== atp7 – ATP synthase subunit d, mitochondrial, Neurospora crassa ==

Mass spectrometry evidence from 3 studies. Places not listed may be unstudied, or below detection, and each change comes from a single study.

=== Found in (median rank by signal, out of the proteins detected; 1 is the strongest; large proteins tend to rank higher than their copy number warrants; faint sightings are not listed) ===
conidia; #360 of 3600 (1 study)
cultured cells; #380 of 3200 (2 studies, 340 to 410)
mycelium; #490 of 3600 (1 study)